Arl8b, ADP-ribosylation factor-like protein 8B, Rattus norvegicus

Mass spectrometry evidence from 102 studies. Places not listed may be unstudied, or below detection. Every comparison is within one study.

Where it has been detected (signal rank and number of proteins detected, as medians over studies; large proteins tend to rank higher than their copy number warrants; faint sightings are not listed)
INS-1E cells  #420 of 10000 (1 study)
NR8383 cells  #320 of 3700 (2 studies, 300 to 340)
bone marrow mesenchymal stromal cells  #520 of 7300 (1 study)
spinal cord  #480 of 5500 (4 studies, 280 to 1400)
cerebral cortex  #420 of 3900 (1 study)
cardiac fibroblasts  #360 of 2800 (1 study)
lung  #490 of 5100 (3 studies, 490 to 1100)
kidney tubules  #540 of 5900 (1 study)
NR8383 macrophages  #290 of 1300 (1 study)
oligodendrocyte precursor cells  #470 of 3400 (1 study)
biotube graft  #370 of 1600 (1 study)
spermatids  #630 of 4200 (1 study)
glomerulus  #780 of 6200 (1 study)
spermatocytes  #750 of 4300 (1 study)
trigeminal ganglion  #810 of 4800 (1 study)
cerebellar white matter  #840 of 4900 (1 study)
cerebellum molecular layer  #870 of 5100 (1 study)
cardiomyocyte-neuron co-culture  #620 of 2500 (1 study)
atrial cardiomyocytes  #820 of 4400 (1 study)
spleen  #650 of 2600 (1 study)
nucleus accumbens  #990 of 5900 (2 studies, 730 to 1300)
kidney  #820 of 4000 (6 studies, 630 to 1400)
INS-1 832/13 cells  #750 of 3200 (1 study)
frontal cortex  #1000 of 5800 (2 studies, 610 to 1400)
prostate  #830 of 3900 (1 study)
Sertoli cells  #890 of 4400 (1 study)
brain  #810 of 3200 (9 studies, middle half 530 to 950)
testis  #790 of 3000 (4 studies, 560 to 1200)
C6 cells  #470 of 1100 (2 studies, 400 to 530)
astrocytes  #680 of 2200 (2 studies, 350 to 1000)
lateral septum  #890 of 3800 (1 study)
primitive heart tube  #1200 of 7100 (1 study)
cochlea  #660 of 2000 (1 study)
heart primordium  #1300 of 7200 (1 study)
muscle  #610 of 1400 (1 study)
cardiomyocytes  #960 of 3500 (4 studies, 370 to 2000)
left ventricle  #1200 of 5400 (1 study)
right ventricle  #940 of 3200 (2 studies, 640 to 1200)
right atrium  #1300 of 5700 (1 study)
thymus  #1100 of 3800 (1 study)
blood  #650 of 1400 (1 study)
left atrium  #1300 of 5600 (1 study)
heart  #990 of 3100 (12 studies, middle half 820 to 1200)
PC12 cells  #1100 of 3600 (3 studies, 800 to 2600)
hippocampus  #1200 of 4000 (8 studies, middle half 560 to 1800)
cultured neuronal cells  #1600 of 6300 (1 study)
liver  #1200 of 3400 (11 studies, middle half 1100 to 1400)
colon  #970 of 1800 (1 study)
skeletal muscle  #1200 of 2600 (2 studies, 840 to 1500)
medial amygdala  #1600 of 4500 (1 study)
cortical neurons  #1500 of 3300 (2 studies, 740 to 2200)
visual cortex  #1100 of 1900 (1 study)
heart ventricle  #1200 of 2100 (1 study)
neocortex  #1700 of 3300 (1 study)
heart left ventricle  #1700 of 3300 (4 studies, 870 to 1800)
primary hepatocytes  #1400 of 2200 (1 study)
INS-1 cells  #2200 of 5000 (1 study)
ovary  #1600 of 2400 (1 study)
submandibular gland  #2200 of 4700 (1 study)
neurointermediate lobe of pituitary  #3200 of 7400 (2 studies)

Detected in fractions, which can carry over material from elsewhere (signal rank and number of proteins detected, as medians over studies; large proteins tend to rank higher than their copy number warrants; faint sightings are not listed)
brain, synaptic vesicles  #120 of 2300 (2 studies, 110 to 140)
INS-1E cells, membranes  #400 of 9300 (1 study)
cultured neurons, membranes  #240 of 2300 (1 study)
BxPC-3 cells, extracellular vesicles (Homo sapiens with Rattus norvegicus)  #180 of 960 (1 study)
L6 myoblasts, membranes  #480 of 6200 (1 study)
prefrontal cortex, synaptosomes  #370 of 1800 (1 study)
INS-1E cells, nucleus  #990 of 9300 (1 study)
hippocampus, synaptosomes  #480 of 2100 (1 study)
PC12 cells, culture medium  #570 of 1900 (1 study)
frontal cortex, synaptosomes  #1100 of 6700 (1 study)
liver, microsomes  #1100 of 5400 (1 study)

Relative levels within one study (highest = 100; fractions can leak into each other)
brain 100, lung 52, testis 51, kidney 41, down to liver 16
fractions of INS-1E cells: membranes 100, whole 87, nucleus 48, cytoplasm 10

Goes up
angiotumoroid (tumor cells plus microvascular fragments) vs tumor cell spheroid — angiotumoroids of primary rat breast tumor cells co-cultured with adipose-derived microvascular fragments in low-attachment culture vs spheroids of primary rat breast tumor cells grown in low-attachment culture — 1.8x (n=4)
ATG5 knockout vs wild type — rat PC12 cells (total cell lysate) — 1.6x (n=3)
cryoapplication spinal cord injury site vs intact (15 h) — spinal cord of adult Sprague-Dawley rats — 1.6x (n=2)

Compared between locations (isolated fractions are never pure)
synaptic vesicle fraction vs synaptosome fraction — Rattus norvegicus brain — 6.6x higher (n=3)
brain vs liver — Rattus norvegicus — 3.6x higher (n=3)
cytoplasm vs total lysate — Rattus norvegicus INS-1E cells — 11x lower (n=3)
nucleus vs total lysate — Rattus norvegicus INS-1E cells — 1.9x lower (n=3)
kidney vs liver — Rattus norvegicus — 2.3x higher (n=3)
tubules vs glomeruli, after ex vivo perifusion — Rattus norvegicus — 2.2x higher (n=3)
liver vs brain — Rattus norvegicus — 6.3x lower (n=8, technical repeats)
skeletal muscle vs liver, both fresh frozen — Rattus norvegicus — 2.4x higher (n=4)
testis vs liver, both fresh frozen — Rattus norvegicus — 2.8x higher (n=4)
testis vs liver — Rattus norvegicus — 2.3x higher (n=3)